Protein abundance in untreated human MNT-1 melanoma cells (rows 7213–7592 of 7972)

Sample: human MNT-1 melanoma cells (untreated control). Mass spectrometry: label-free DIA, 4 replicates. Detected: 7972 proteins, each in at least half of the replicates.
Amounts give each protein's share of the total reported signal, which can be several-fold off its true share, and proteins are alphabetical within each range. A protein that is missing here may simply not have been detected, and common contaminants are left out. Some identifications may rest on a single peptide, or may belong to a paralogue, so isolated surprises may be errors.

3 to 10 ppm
  AGGF1 – Angiogenic factor with G patch and FHA domains 1
  AMDHD1 – Probable imidazolonepropionase
  ARID5B – AT-rich interactive domain-containing protein 5B
  ARL6IP6 – ADP-ribosylation factor-like protein 6-interacting protein 6
  ARMC5 – Armadillo repeat-containing protein 5
  AXIN1 – Axin-1
  BCAM – Basal cell adhesion molecule
  BLOC1S6 – Biogenesis of lysosome-related organelles complex 1 subunit 6
  BTBD1 – BTB/POZ domain-containing protein 1
  BTBD9 – BTB/POZ domain-containing protein 9
  C10orf90 – (E2-independent) E3 ubiquitin-conjugating enzyme FATS
  CAPN15 – Calpain-15
  CARD8 – Caspase recruitment domain-containing protein 8
  CENPK – Centromere protein K
  CEP192 – Centrosomal protein of 192 kDa
  CHST10 – Carbohydrate sulfotransferase 10
  CLSTN1 – Calsyntenin-1
  CNST – Consortin
  CNTNAP1 – Contactin-associated protein 1
  DCBLD2 – Discoidin, CUB and LCCL domain-containing protein 2
  DGCR6/DGCR6L – Protein DGCR6
  DGKQ – Diacylglycerol kinase theta
  DMWD – Dystrophia myotonica WD repeat-containing protein
  DOP1B – Protein DOP1B
  DTWD1 – tRNA-uridine aminocarboxypropyltransferase 1
  DVL1/DVL1P1 – Segment polarity protein dishevelled homolog DVL-1
  DZIP3 – E3 ubiquitin-protein ligase DZIP3
  EAF1 – ELL-associated factor 1
  EFCAB7 – EF-hand calcium-binding domain-containing protein 7
  ELOVL2 – Very long chain fatty acid elongase 2
  ELOVL4 – Very long chain fatty acid elongase 4
  ENOSF1 – Mitochondrial enolase superfamily member 1
  EOLA1/EOLA2 – Protein EOLA1
  EPHA2 – Ephrin type-A receptor 2
  FAAP20 – Fanconi anemia core complex-associated protein 20
  FAM83H – Protein FAM83H
  FAM89B – Leucine repeat adapter protein 25
  FANCF – Fanconi anemia group F protein
  FBXO28 – F-box only protein 28
  FERMT1 – Fermitin family homolog 1
  FKTN – Ribitol-5-phosphate transferase FKTN
  FMNL3 – Formin-like protein 3
  HACE1 – E3 ubiquitin-protein ligase HACE1
  HAUS7 – HAUS augmin-like complex subunit 7
  HELB – DNA helicase B
  INO80 – Chromatin-remodeling ATPase INO80
  LAMA1 – Laminin subunit alpha-1
  LCMT2 – tRNA wybutosine-synthesizing protein 4
  LCP2 – Lymphocyte cytosolic protein 2
  LIMD2 – LIM domain-containing protein 2
  LIN37 – Protein lin-37 homolog
  LRRC14 – Leucine-rich repeat-containing protein 14
  LRRC8E – Volume-regulated anion channel subunit LRRC8E
  MAPK11 – Mitogen-activated protein kinase 11
  MCM10 – Protein MCM10 homolog
  MED31 – Mediator of RNA polymerase II transcription subunit 31
  MFSD9 – Major facilitator superfamily domain-containing protein 9
  MKNK1 – MAP kinase-interacting serine/threonine-protein kinase 1
  MTFR2 – Mitochondrial fission regulator 2
  MTRF1L – Peptide chain release factor 1-like, mitochondrial
  NAPEPLD – N-acyl-phosphatidylethanolamine-hydrolyzing phospholipase D
  NATD1 – Protein NATD1
  PARD3B – Partitioning defective 3 homolog B
  PCGF5 – Polycomb group RING finger protein 5
  PCNT – Pericentrin
  PHF1 – PHD finger protein 1
  PIAS4 – E3 SUMO-protein ligase PIAS4
  PNMA1 – Paraneoplastic antigen Ma1
  POLE2 – DNA polymerase epsilon subunit 2
  POLR3H – DNA-directed RNA polymerase III subunit RPC8
  POMT1 – Protein O-mannosyl-transferase 1
  PRR14 – Proline-rich protein 14
  REX1BD – Required for excision 1-B domain-containing protein
  RNF146 – E3 ubiquitin-protein ligase RNF146
  RPP25 – Ribonuclease P protein subunit p25
  S100PBP – S100P-binding protein
  SAYSD1 – SAYSvFN domain-containing protein 1
  SCD5 – Stearoyl-CoA desaturase 5
  SENP7 – Sentrin-specific protease 7
  SFMBT1 – Scm-like with four MBT domains protein 1
  SGO1 – Shugoshin 1
  SIK2 – Serine/threonine-protein kinase SIK2
  SIPA1L3 – Signal-induced proliferation-associated 1-like protein 3
  SLC2A13 – Proton myo-inositol cotransporter
  SYNGR3 – Synaptogyrin-3
  SYT7 – Synaptotagmin-7
  TBC1D1 – TBC1 domain family member 1
  TCF7 – Transcription factor 7
  TGM2 – Protein-glutamine gamma-glutamyltransferase 2
  TMEM62 – Transmembrane protein 62
  TPST1 – Protein-tyrosine sulfotransferase 1
  TRNAU1AP – tRNA selenocysteine 1-associated protein 1
  TSC22D1 – TSC22 domain family protein 1
  TSTD2 – Thiosulfate sulfurtransferase/rhodanese-like domain-containing protein 2
  TTLL4 – Tubulin monoglutamylase TTLL4
  ULK1 – Serine/threonine-protein kinase ULK1
  USP25 – Ubiquitin carboxyl-terminal hydrolase 25
  VANGL1 – Vang-like protein 1
  WDFY3 – WD repeat and FYVE domain-containing protein 3
  YAE1 – Protein YAE1 homolog
  YJU2B – Probable splicing factor YJU2B
  ZBTB40 – Zinc finger and BTB domain-containing protein 40
  ZCCHC2 – Zinc finger CCHC domain-containing protein 2
  ZDHHC6 – Palmitoyltransferase ZDHHC6
  ZNF451 – E3 SUMO-protein ligase ZNF451
  ZNF618 – Zinc finger protein 618
  ZSCAN21 – Zinc finger and SCAN domain-containing protein 21

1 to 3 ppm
  ACD – Adrenocortical dysplasia protein homolog
  ACOT11 – Acyl-coenzyme A thioesterase 11
  ACSS3 – Acyl-CoA synthetase short-chain family member 3, mitochondrial
  ADGRB1 – Adhesion G protein-coupled receptor B1
  ADIPOR2 – Adiponectin receptor protein 2
  ALMS1 – Centrosome-associated protein ALMS1
  ANKRD11 – Ankyrin repeat domain-containing protein 11
  ANKRD50 – Ankyrin repeat domain-containing protein 50
  ARFGEF3 – Brefeldin A-inhibited guanine nucleotide-exchange protein 3
  ARID3A – AT-rich interactive domain-containing protein 3A
  ARMCX4 – Armadillo repeat-containing X-linked protein 4
  ARMCX6 – Protein ARMCX6
  ASAP2 – Arf-GAP with SH3 domain, ANK repeat and PH domain-containing protein 2
  ATG14 – Beclin 1-associated autophagy-related key regulator
  ATG4D – Cysteine protease ATG4D
  ATXN1 – Ataxin-1
  ATXN7 – Ataxin-7
  AVPI1 – Arginine vasopressin-induced protein 1
  BBC3 – Bcl-2-binding component 3, isoforms 1/2
  BBS4 – BBSome complex member BBS4
  BCL9 – B-cell CLL/lymphoma 9 protein
  BLTP1 – Bridge-like lipid transfer protein family member 1
  BMP2K – BMP-2-inducible protein kinase
  BTG3 – Protein BTG3
  C15orf39 – Uncharacterized protein C15orf39
  CABIN1 – Calcineurin-binding protein cabin-1
  CACTIN – Splicing factor Cactin
  CAMKK2 – Calcium/calmodulin-dependent protein kinase kinase 2
  CCDC148 – Coiled-coil domain-containing protein 148
  CCDC167 – Coiled-coil domain-containing protein 167
  CCP110 – Centriolar coiled-coil protein of 110 kDa
  CDC7 – Cell division cycle 7-related protein kinase
  CDKN2C – Cyclin-dependent kinase 4 inhibitor C
  CDYL2 – Chromodomain Y-like protein 2
  CEP20 – Centrosomal protein 20
  CEP57 – Centrosomal protein of 57 kDa
  CFAP97 – Cilia- and flagella-associated protein 97
  CHSY1 – Chondroitin sulfate synthase 1
  CIBAR1 – CBY1-interacting BAR domain-containing protein 1
  CMTM4 – CKLF-like MARVEL transmembrane domain-containing protein 4
  CNOT6L – CCR4-NOT transcription complex subunit 6-like
  COP1 – E3 ubiquitin-protein ligase COP1
  CRELD1 – Protein disulfide isomerase CRELD1
  CRY1 – Cryptochrome-1
  CTNS – Cystinosin
  CUL9 – Cullin-9
  CYB5D2 – Neuferricin
  DCUN1D3 – DCN1-like protein 3
  DCUN1D4 – DCN1-like protein 4
  DENND4A – C-myc promoter-binding protein
  DET1 – DET1 homolog
  DLGAP1 – Disks large-associated protein 1
  DNAJB9 – DnaJ homolog subfamily B member 9
  DNAJC14 – DnaJ homolog subfamily C member 14
  DOCK4 – Dedicator of cytokinesis protein 4
  DOCK5 – Dedicator of cytokinesis protein 5
  E2F3 – Transcription factor E2F3
  EEIG1 – Early estrogen-induced gene 1 protein
  EIF1B – Eukaryotic translation initiation factor 1b
  ELAPOR2 – Endosome/lysosome-associated apoptosis and autophagy regulator family member 2
  ENTPD7 – Ectonucleoside triphosphate diphosphohydrolase 7
  ENTR1 – Endosome-associated-trafficking regulator 1
  EPHX4 – Epoxide hydrolase 4
  EPM2AIP1 – EPM2A-interacting protein 1
  ETS1 – Protein C-ets-1
  EVL – Ena/VASP-like protein
  EXO1 – Exonuclease 1
  EXTL3 – Exostosin-like 3
  FABP3 – Fatty acid-binding protein, heart
  FAM117A – Protein FAM117A
  FAM222B – Protein FAM222B
  FBRS – Probable fibrosin-1
  FBXL2 – F-box/LRR-repeat protein 2
  FBXL6 – F-box/LRR-repeat protein 6
  FBXO6 – F-box only protein 6
  FCHSD1 – F-BAR and double SH3 domains protein 1
  FEM1A – Protein fem-1 homolog A
  FGFR1OP2 – FGFR1 oncogene partner 2
  FMNL1 – Formin-like protein 1
  FOSL2 – Fos-related antigen 2
  FOXC1 – Forkhead box protein C1
  FOXO1 – Forkhead box protein O1
  FRMD8 – FERM domain-containing protein 8
  FRS2 – Fibroblast growth factor receptor substrate 2
  FSAF1 – 40S small subunit processome assembly factor 1
  FUNDC1 – FUN14 domain-containing protein 1
  GABARAPL1 – Gamma-aminobutyric acid receptor-associated protein-like 1
  GALNT4 – Polypeptide N-acetylgalactosaminyltransferase 4
  GAS2L1 – GAS2-like protein 1
  GNB5 – Guanine nucleotide-binding protein subunit beta-5
  GPBP1 – Vasculin
  GPBP1L1 – Vasculin-like protein 1
  GPRIN3 – G protein-regulated inducer of neurite outgrowth 3
  GRIP1 – Glutamate receptor-interacting protein 1
  GRPEL2 – GrpE protein homolog 2, mitochondrial
  HEXIM2 – Protein HEXIM2
  HMGCR – 3-hydroxy-3-methylglutaryl-coenzyme A reductase
  HOXC6 – Homeobox protein Hox-C6
  HSP90AA2P – Heat shock protein HSP 90-alpha A2
  ICE1 – Little elongation complex subunit 1
  IFNAR1 – Interferon alpha/beta receptor 1
  IFT172 – Intraflagellar transport protein 172 homolog
  IFT46 – Intraflagellar transport protein 46 homolog
  IFT80 – Intraflagellar transport protein 80 homolog
  IL17RA – Interleukin-17 receptor A
  ING2 – Inhibitor of growth protein 2
  INSIG1 – Insulin-induced gene 1 protein
  IPP – Actin-binding protein IPP
  IPPK – Inositol-pentakisphosphate 2-kinase
  IRF2 – Interferon regulatory factor 2
  ITGA5 – Integrin alpha-5
  ITGB3BP – Centromere protein R
  ITPKA – Inositol-trisphosphate 3-kinase A
  JOSD1 – Josephin-1
  KBTBD11 – Kelch repeat and BTB domain-containing protein 11
  KCTD3 – BTB/POZ domain-containing protein KCTD3
  KDM8 – Bifunctional peptidase and arginyl-hydroxylase JMJD5
  KLHDC10 – Kelch domain-containing protein 10
  KLHL36 – Kelch-like protein 36
  KLHL9 – Kelch-like protein 9
  KPTN – KICSTOR complex protein kaptin
  KSR1 – Kinase suppressor of Ras 1
  LCOR – Ligand-dependent corepressor
  LIN52 – Protein lin-52 homolog
  LLGL2 – LLGL scribble cell polarity complex component 2
  LSM11 – U7 snRNA-associated Sm-like protein LSm11
  LTO1 – Protein LTO1 homolog
  LYRM1 – LYR motif-containing protein 1
  LZTS2 – Leucine zipper putative tumor suppressor 2
  MAP3K1 – Mitogen-activated protein kinase kinase kinase 1
  MARCHF7 – E3 ubiquitin-protein ligase MARCHF7
  MAST2 – Microtubule-associated serine/threonine-protein kinase 2
  MAZ – Myc-associated zinc finger protein
  MED13L – Mediator of RNA polymerase II transcription subunit 13-like
  METTL17 – Ribosome assembly protein METTL17, mitochondrial
  METTL21A – Protein N-lysine methyltransferase METTL21A
  MFSD3 – Major facilitator superfamily domain-containing protein 3
  MICU3 – Calcium uptake protein 3, mitochondrial
  MIS18BP1 – Mis18-binding protein 1
  MLLT10 – Protein AF-10
  MLX – Max-like protein X
  MLXIP – MLX-interacting protein
  MOCS1 – Molybdenum cofactor biosynthesis protein 1
  MORC4 – MORC family CW-type zinc finger protein 4
  MPND – MPN domain-containing protein
  MPV17 – Mitochondrial inner membrane protein Mpv17
  MRNIP – MRN complex-interacting protein
  MRPL32 – Large ribosomal subunit protein bL32m
  MT1F – Metallothionein-1F
  MTF2 – Metal-response element-binding transcription factor 2
  MTRES1 – Mitochondrial transcription rescue factor 1
  NFATC1 – Nuclear factor of activated T-cells, cytoplasmic 1
  NFATC4 – Nuclear factor of activated T-cells, cytoplasmic 4
  NPHP3 – Nephrocystin-3
  NPRL2 – GATOR1 complex protein NPRL2
  NSUN3 – tRNA (cytosine(34)-C(5))-methyltransferase, mitochondrial
  OCC1 – Overexpressed in colon carcinoma 1 protein
  PARP16 – Protein mono-ADP-ribosyltransferase PARP16
  PCBP4 – Poly(rC)-binding protein 4
  PDE3B – cGMP-inhibited 3',5'-cyclic phosphodiesterase 3B
  PDE4D – 3',5'-cyclic-AMP phosphodiesterase 4D
  PDE9A – High affinity cGMP-specific 3',5'-cyclic phosphodiesterase 9A
  PDSS1 – All trans-polyprenyl-diphosphate synthase PDSS1
  PGBD5 – PiggyBac transposable element-derived protein 5
  PHF12 – PHD finger protein 12
  PHF21A – PHD finger protein 21A
  PHLDA3 – Pleckstrin homology-like domain family A member 3
  PIAS1 – E3 SUMO-protein ligase PIAS1
  PICK1 – PRKCA-binding protein
  PIGQ – Phosphatidylinositol N-acetylglucosaminyltransferase subunit Q
  PIPSL – Putative PIP5K1A and PSMD4-like protein
  PKD2 – Polycystin-2
  PKN3 – Serine/threonine-protein kinase N3
  PLEKHH2 – Pleckstrin homology domain-containing family H member 2
  PMAIP1 – Phorbol-12-myristate-13-acetate-induced protein 1
  POLI – DNA polymerase iota
  PRDM10 – PR domain zinc finger protein 10
  PRKCQ – Protein kinase C theta type
  PSMB10 – Proteasome subunit beta type-10
  PTOV1 – Prostate tumor-overexpressed gene 1 protein
  PTPN13 – Tyrosine-protein phosphatase non-receptor type 13
  PTPN18 – Tyrosine-protein phosphatase non-receptor type 18
  PTPRE – Receptor-type tyrosine-protein phosphatase epsilon
  RAD51B – DNA repair protein RAD51 homolog 2
  RANBP17 – Ran-binding protein 17
  RECQL5 – ATP-dependent DNA helicase Q5
  REFSEQ:XP_001252647
  RELL1 – RELT-like protein 1
  RFXANK – DNA-binding protein RFXANK
  RGS3 – Regulator of G-protein signaling 3
  RMND5B – E3 ubiquitin-protein transferase RMND5B
  RNF144B – E3 ubiquitin-protein ligase RNF144B
  RNF187 – E3 ubiquitin-protein ligase RNF187
  SAMD4A – Protein Smaug homolog 1
  SAMTOR – S-adenosylmethionine sensor upstream of mTORC1
  SARAF – Store-operated calcium entry-associated regulatory factor
  SATB2 – DNA-binding protein SATB2
  SETMAR – Histone-lysine N-methyltransferase SETMAR
  SGSM3 – Small G protein signaling modulator 3
  SIAH1 – E3 ubiquitin-protein ligase SIAH1
  SLC25A26 – Mitochondrial S-adenosylmethionine carrier protein
  SLC35D2 – Nucleotide sugar transporter SLC35D2
  SLC36A1 – Proton-coupled amino acid transporter 1
  SLC44A2 – Choline transporter-like protein 2
  SLC66A3 – Solute carrier family 66 member 3
  SLC6A11 – Sodium- and chloride-dependent GABA transporter 3
  SLC6A15 – Sodium-dependent neutral amino acid transporter B(0)AT2
  SLCO4A1 – Solute carrier organic anion transporter family member 4A1
  SLX4 – Structure-specific endonuclease subunit SLX4
  SMUG1 – Single-strand selective monofunctional uracil DNA glycosylase
  SMYD2 – N-lysine methyltransferase SMYD2
  SNX16 – Sorting nexin-16
  SP2 – Transcription factor Sp2
  SPINDOC – Spindlin interactor and repressor of chromatin-binding protein
  SPRED1 – Sprouty-related, EVH1 domain-containing protein 1
  SRSF8 – Serine/arginine-rich splicing factor 8
  SSH2 – Protein phosphatase Slingshot homolog 2
  STAMBPL1 – AMSH-like protease
  STARD4 – StAR-related lipid transfer protein 4
  STIL – SCL-interrupting locus protein
  STX2 – Syntaxin-2
  SUCO – SUN domain-containing ossification factor
  SUGCT – Succinyl-CoA:glutarate CoA-transferase
  SUPT20H – Transcription factor SPT20 homolog
  SVIL – Supervillin
  TAF1 – Transcription initiation factor TFIID subunit 1
  TAF1A – TATA box-binding protein-associated factor RNA polymerase I subunit A
  TBL1X/TBL1Y – F-box-like/WD repeat-containing protein TBL1X
  TBX3 – T-box transcription factor TBX3
  TEC – Tyrosine-protein kinase Tec
  TFE3 – Transcription factor E3
  TFEB – Transcription factor EB
  THUMPD2 – U6 snRNA (guanine-N(2))-methyltransferase THUMPD2
  TLE5 – TLE family member 5
  TMCC1 – Transmembrane and coiled-coil domains protein 1
  TMCC3 – Transmembrane and coiled-coil domain protein 3
  TMEM120B – Transmembrane protein 120B
  TMEM39B – Transmembrane protein 39B
  TMEM94 – Transmembrane protein 94
  TNK2 – Activated CDC42 kinase 1
  TOR3A – Torsin-3A
  TPK1 – Thiamine pyrophosphokinase 1
  TRAPPC14 – Trafficking protein particle complex subunit 14
  TRAPPC6A – Trafficking protein particle complex subunit 6A
  TRDMT1 – tRNA (cytosine(38)-C(5))-methyltransferase
  TRPM1 – Transient receptor potential cation channel subfamily M member 1
  TRPM4 – Transient receptor potential cation channel subfamily M member 4
  TSPYL2 – Testis-specific Y-encoded-like protein 2
  TTC28 – Tetratricopeptide repeat protein 28
  TTC3 – E3 ubiquitin-protein ligase TTC3
  TTC8 – Tetratricopeptide repeat protein 8
  TTC9 – Tetratricopeptide repeat protein 9A
  UBALD1 – UBA-like domain-containing protein 1
  UBE2J2 – Ubiquitin-conjugating enzyme E2 J2
  ULBP2 – UL16-binding protein 2
  ULBP3 – UL16-binding protein 3
  USP31 – Ubiquitin carboxyl-terminal hydrolase 31
  USP42 – Ubiquitin carboxyl-terminal hydrolase 42
  VAV3 – Guanine nucleotide exchange factor VAV3
  WDR20 – WD repeat-containing protein 20
  YOD1 – Ubiquitin thioesterase OTU1
  YY1AP1 – YY1-associated protein 1
  ZBTB1 – Zinc finger and BTB domain-containing protein 1
  ZBTB9 – Zinc finger and BTB domain-containing protein 9
  ZCCHC17 – Zinc finger CCHC domain-containing protein 17
  ZFP64 – Zinc finger protein 64
  ZHX1-C8orf76/C8orf76 – Zinc fingers and homeoboxes protein 1, isoform 2
  ZNF114 – Zinc finger protein 114
  ZNF254/ZNF91 – Zinc finger protein 254
  ZNF316 – Zinc finger protein 316
  ZNF362 – Zinc finger protein 362
  ZNF507 – Zinc finger protein 507
  ZNF644 – Zinc finger protein 644